## Streptococcus pyogenes MGAS10870 clpX deletion versus wild type: whole-cell proteome [1-154 of 308]

ClpX is the ATP-dependent unfoldase that feeds substrates to the ClpP protease; in Gram-positive bacteria ClpXP degrades the Spx transcriptional regulators, among many other targets. A clpX deletion of the serotype M3 Group A Streptococcus strain MGAS10870 was compared with its parent, both grown to exponential phase in rich broth. Loss of a general protease is expected to have broad, indirect effects on the proteome.

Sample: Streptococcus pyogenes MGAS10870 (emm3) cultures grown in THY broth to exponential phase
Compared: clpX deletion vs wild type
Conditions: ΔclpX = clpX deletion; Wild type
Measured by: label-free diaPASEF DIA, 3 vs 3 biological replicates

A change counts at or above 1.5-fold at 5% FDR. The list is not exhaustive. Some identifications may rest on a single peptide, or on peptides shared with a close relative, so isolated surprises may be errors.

Of 1183 proteins tested, 160 were higher and 148 lower in “ΔclpX” than in “Wild type”.

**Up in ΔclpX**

| gene name | name | fold change | replicates agreeing |
| --- | --- | --- | --- |
| SpyM3_1333 | Phage protein | 13-fold | 3/3 |
| SpyM3_0458 | Putative acetoin reductase | 6.9-fold | 3/3 |
| SpyM3_1345 | Siphovirus Gp157 | 6.4-fold | 3/3 |
| SpyM3_1436 | Putative terminase small subunit-phage-associated | 6.2-fold | 3/3 |
| SpyM3_0729 | DUF7365 domain-containing protein | 5.5-fold | 3/3 |
| nrdH | Glutaredoxin-like protein NrdH | 5.4-fold | 3/3 |
| hylP.1 | Hyaluronidase-phage-associated | 5-fold | 3/3 |
| engB | Probable GTP-binding protein EngB | 4.8-fold | 3/3 |
| SpyM3_1711 | DUF3013 family protein | 4.2-fold | 3/3 |
| SpyM3_1430 | Capsid and scaffold protein | 4.2-fold | 3/3 |
| SpyM3_1336 | DUF3310 domain-containing protein | 4.1-fold | 3/3 |
| SpyM3_1419 | Tail spike domain-containing protein | 3.7-fold | 3/3 |
| SpyM3_0531 | Uncharacterized protein | 3.6-fold | 3/3 |
| purA | Adenylosuccinate synthetase | 3.6-fold | 3/3 |
| SpyM3_1349 | Putative Cro-like repressor-phage-associated | 3.6-fold | 3/3 |
| SpyM3_1424 | Tail protein | 3.6-fold | 3/3 |
| SpyM3_0791 | ABC-type quaternary amine transporter | 3.6-fold | 3/3 |
| folC.1 | tetrahydrofolate synthase | 3.5-fold | 3/3 |
| SpyM3_1420 | Siphovirus-type tail component RIFT-related domain-containing protein | 3.5-fold | 3/3 |
| SpyM3_0960 | DUF669 domain-containing protein | 3.4-fold | 3/3 |
| pepDB | Probable dipeptidase B | 3.3-fold | 3/3 |
| SpyM3_1434 | Portal protein | 3.2-fold | 3/3 |
| SpyM3_1215 | Tail spike domain-containing protein | 3.1-fold | 3/3 |
| SpyM3_0748 | Putative succinic semialdehyde dehydrogenase | 3-fold | 3/3 |
| gpsA | Glycerol-3-phosphate dehydrogenase [NAD(P)+] | 2.9-fold | 3/3 |
| hpf | Ribosome hibernation promoting factor | 2.9-fold | 3/3 |
| SpyM3_1429 | Major capsid protein | 2.8-fold | 3/3 |
| folP | Dihydropteroate synthase | 2.8-fold | 3/3 |
| SpyM3_1505 | Chemotaxis protein | 2.8-fold | 3/3 |
| guaC | GMP reductase | 2.7-fold | 3/3 |
| nox.3 | Putative NADH oxidase/alkyl hydroperoxidase | 2.7-fold | 3/3 |
| SpyM3_1446 | Phage protein | 2.7-fold | 3/3 |
| SpyM3_0332 | 67 kDa Myosin-crossreactive streptococcal antigen | 2.7-fold | 3/3 |
| lacA1 | Galactose-6-phosphate isomerase subunit LacA 1 | 2.6-fold | 3/3 |
| SpyM3_1421 | Putative tail protein-phage-associated | 2.6-fold | 3/3 |
| proC | Pyrroline-5-carboxylate reductase | 2.6-fold | 3/3 |
| yabA | Replication initiation control protein YabA | 2.6-fold | 3/3 |
| SpyM3_0492 | Putative transcriptional regulator | 2.5-fold | 3/3 |
| SpyM3_0436 | Sugar-phosphatase | 2.4-fold | 3/3 |
| SpyM3_1439 | Phage protein | 2.4-fold | 3/3 |
| SpyM3_1208 | N-acetylmuramoyl-L-alanine amidase | 2.4-fold | 3/3 |
| SpyM3_0478 | DUF1694 domain-containing protein | 2.4-fold | 3/3 |
| SpyM3_0898 | Small integral membrane protein | 2.4-fold | 3/3 |
| folB | Dihydroneopterin aldolase | 2.4-fold | 3/3 |
| SpyM3_1415 | Phage protein | 2.4-fold | 3/3 |
| uvrA | UvrABC system protein A | 2.4-fold | 3/3 |
| ruvA | Holliday junction branch migration complex subunit RuvA | 2.3-fold | 3/3 |
| SpyM3_0784 | Putative GTP pyrophosphokinase | 2.3-fold | 3/3 |
| ppc | Phosphoenolpyruvate carboxylase | 2.3-fold | 3/3 |
| SpyM3_0838 | PASTA domain-containing protein | 2.3-fold | 3/3 |
| ahpC | Alkyl hydroperoxide reductase C | 2.3-fold | 3/3 |
| hup | DNA-binding protein HU | 2.3-fold | 3/3 |
| pflC | Pyruvate formate-lyase-activating enzyme | 2.3-fold | 3/3 |
| SpyM3_1636 | UPF0340 protein SpyM3_1636 | 2.2-fold | 3/3 |
| dltD | Protein DltD | 2.2-fold | 3/3 |
| rmlA | Glucose-1-phosphate thymidylyltransferase | 2.2-fold | 3/3 |
| folE | GTP cyclohydrolase 1 | 2.2-fold | 3/3 |
| SpyM3_1258 | Phage protein | 2.2-fold | 3/3 |
| mipB | Putative transaldolase-like protein | 2.2-fold | 3/3 |
| SpyM3_0814 | DAGKc domain-containing protein | 2.2-fold | 3/3 |
| adh1 | Alcohol dehydrogenase | 2.2-fold | 3/3 |
| SpyM3_0349 | Helicase HerA-like C-terminal domain-containing protein | 2.2-fold | 3/3 |
| SpyM3_0265 | CBS domain-containing protein | 2.1-fold | 3/3 |

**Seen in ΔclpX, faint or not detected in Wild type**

| gene | protein name | replicates detected |
| --- | --- | --- |
| SpyM3_0959 | Uncharacterized protein | 3/3 |
| trpG | Putative anthranilate synthase component II | 3/3 |
| SpyM3_1368 | Uncharacterized protein | 3/3 |
| SpyM3_1295 | Putative transcription regulator (LacI Family) | 3/3 |
| SpyM3_1323 | Phage scaffold protein | 3/3 |
| salR | Putative response regulator of salavaricin regulon | 3/3 |
| SpyM3_1338 | VRR-NUC domain-containing protein | 3/3 |
| SpyM3_0891 | ABC3 transporter permease C-terminal domain-containing protein | 3/3 |
| xerS | Tyrosine recombinase XerS | 3/3 |
| SpyM3_1422 | Phage protein | 3/3 |
| SpyM3_0581 | Putative peptidoglycan hydrolase | 3/3 |
| SpyM3_1169 | YggT family protein | 3/3 |
| recO | DNA repair protein RecO | 3/3 |
| int315.6 | Putative integrase-phage-associated | 3/3 |
| norA | Putative antibiotic resistance protein | 3/3 |
| folC.2 | tetrahydrofolate synthase | 3/3 |
| SpyM3_0620 | Putative ABC transporter (Permease) | 3/3 |
| SpyM3_0593 | Putative two-component response regulator | 3/3 |
| SpyM3_1322 | Uncharacterized protein | 3/3 |
| SpyM3_1426 | Phage protein | 3/3 |
| SpyM3_1331 | DUF1642 domain-containing protein | 3/3 |
| oadA | Putative oxaloacetate decarboxylase alpha chain | 3/3 |
| recF | DNA replication and repair protein RecF | 3/3 |

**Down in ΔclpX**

| symbol | protein | fold change | replicates agreeing |
| --- | --- | --- | --- |
| speB | Streptopain | 81-fold | 3/3 |
| pstC2 | Phosphate transport system permease protein | 16-fold | 2/2 |
| slo | Streptolysin O | 8.8-fold | 3/3 |
| xpt | Xanthine phosphoribosyltransferase | 7.6-fold | 3/3 |
| speK | Streptococcal pyrogenic exotoxin SpeK-phage-associated | 7.3-fold | 3/3 |
| SpyM3_1160 | Putative amino acid ABC transporter (ATP-binding protein) | 7.1-fold | 3/3 |
| SpyM3_1724 | Histidine triad protein | 6.9-fold | 3/3 |
| SpyM3_0909 | PhnA protein | 6.8-fold | 3/3 |
| msrA.2 | Peptide methionine sulfoxide reductase MsrA | 6.7-fold | 3/3 |
| sla | Streptococcal phospholipase A2-phage-associated | 5.6-fold | 3/3 |
| SpyM3_0908 | Putative amino acid ABC transporter (Permease protein) | 5.5-fold | 3/3 |
| SpyM3_0907 | Putative amino acid ABC transporter (ATP-binding protein) | 5.5-fold | 3/3 |
| SpyM3_1820 | HTH cro/C1-type domain-containing protein | 5.4-fold | 3/3 |
| SpyM3_0903 | Putative amino acid symporter | 5.2-fold | 3/3 |
| SpyM3_1692 | Putative preprotein translocase | 5.2-fold | 3/3 |
| nga | Nicotine adenine dinucleotide glycohydrolase | 4.8-fold | 3/3 |
| speA3 | Exotoxin type A-phage-associated | 4.7-fold | 3/3 |
| SpyM3_1561 | NEAT domain-containing protein | 4.3-fold | 3/3 |
| rpsN | Small ribosomal subunit protein uS14A | 4.3-fold | 3/3 |
| SpyM3_0906 | Putative amino acid ABC transporter, periplasmic amino acid-binding protein | 4.1-fold | 3/3 |
| SpyM3_0535 | Putative ferredoxin | 4-fold | 3/3 |
| SpyM3_0569 | Putative surface antigen | 4-fold | 3/3 |
| ntpK | V-type Na+-ATPase subunit K | 4-fold | 2/2 |
| pyrD | Putative dihydroorotate dehydrogenase A (fumarate) | 3.9-fold | 3/3 |
| SpyM3_0316 | Uncharacterized protein | 3.9-fold | 3/3 |
| SpyM3_0797 | Probable tautomerase SpyM3_0797 | 3.9-fold | 3/3 |
| SpyM3_0307 | Uncharacterized protein | 3.9-fold | 3/3 |
| SpyM3_0653 | Putative ABC transporter substrate-binding protein | 3.7-fold | 3/3 |
| SpyM3_0741 | PTS EIIA type-4 domain-containing protein | 3.6-fold | 3/3 |
| sstT | Serine/threonine transporter SstT | 3.6-fold | 3/3 |
| fhuD.1 | Putative ferrichrome ABC transporter (Ferrichrome-binding protein) | 3.5-fold | 3/3 |
| fhuD.2 | High-affinity heme uptake system protein IsdE | 3.5-fold | 3/3 |
| SpyM3_0009 | Uncharacterized protein | 3.5-fold | 3/3 |
| SpyM3_0570 | Pyridoxamine 5'-phosphate oxidase N-terminal domain-containing protein | 3.5-fold | 3/3 |
| mf4 | Putative mitogenic factor-phage-associated | 3.4-fold | 3/3 |
| prsA2 | Foldase protein PrsA 2 | 3.3-fold | 3/3 |
| SpyM3_1493 | Putative esterase | 3.3-fold | 3/3 |
| SpyM3_1009 | Extracellular protein | 3.2-fold | 3/3 |
| SpyM3_1427 | Phage protein | 3.2-fold | 3/3 |
| inlA | Putative internalin A | 3.1-fold | 3/3 |
| SpyM3_1270 | Putative divalent cation transport protein | 3.1-fold | 3/3 |
| SpyM3_1679 | Putative PTS system IIB component | 3-fold | 3/3 |
| SpyM3_0656 | Putative ABC transporter (ATP-binding protein) | 2.9-fold | 3/3 |
| nupC | Putative nucleoside transporter | 2.9-fold | 3/3 |
| SpyM3_0824 | Putative methylmalonyl-CoA decarboxylase gamma-subunit | 2.9-fold | 3/3 |
| SpyM3_0472 | Chorismate mutase domain-containing protein | 2.8-fold | 3/3 |
| SpyM3_1230 | Putative minor capsid protein-phage-associated | 2.8-fold | 3/3 |
| grab | Protein G-related alpha 2M-bindingprotein | 2.8-fold | 3/3 |
| SpyM3_0811 | Putative sortase | 2.7-fold | 3/3 |
| adcA | Zinc-binding protein AdcA | 2.7-fold | 3/3 |
| guaB | Inosine-5'-monophosphate dehydrogenase | 2.6-fold | 3/3 |
| trmFO | Methylenetetrahydrofolate--tRNA-(uracil-5-)-methyltransferase TrmFO | 2.6-fold | 3/3 |
| SpyM3_0105 | Uncharacterized protein | 2.6-fold | 3/3 |
| glcK | Glucokinase | 2.6-fold | 3/3 |
| rpsZ | Small ribosomal subunit protein uS14B | 2.5-fold | 3/3 |
| SpyM3_1488 | Putative PTS system enzyme IIA component | 2.5-fold | 3/3 |
| SpyM3_0363 | Putative sugar transferase | 2.5-fold | 3/3 |
| SpyM3_0583 | Ig protease IdeS domain-containing protein | 2.5-fold | 3/3 |
| asnB | asparaginase | 2.5-fold | 3/3 |
| SpyM3_0486 | Putative ABC transporter (ATP-binding protein) | 2.5-fold | 3/3 |
| SpyM3_0796 | FAD:protein FMN transferase | 2.4-fold | 3/3 |
| SpyM3_1431 | Phage protein | 2.4-fold | 3/3 |
| trmB | tRNA (guanine-N(7)-)-methyltransferase | 2.4-fold | 3/3 |

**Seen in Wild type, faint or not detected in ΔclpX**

| gene name | name | replicates detected |
| --- | --- | --- |
| clpX | ATP-dependent Clp protease ATP-binding subunit ClpX | 3/3 |
| SpyM3_0171 | Putative histidine kinase | 3/3 |
| SpyM3_1107 | Putative structural protein-phage-associated | 3/3 |
| SpyM3_1113 | Putative structural protein-phage-associated | 3/3 |
| SpyM3_0941 | Phage capsid-like C-terminal domain-containing protein | 3/3 |

ClpX itself is not detected in the mutant, confirming the deletion. Structural proteins of a prophage, including capsid, portal, terminase and tail components, rise, whereas secreted virulence factors such as the protease SpeB, streptolysin O, NAD glycohydrolase and the phage-encoded toxins SpeK, Sla and SpeA3 fall sharply. The mutant is a single deletion strain, and prophage-encoded proteins can shift through induction or loss, so part of the change may not stem from ClpX activity directly.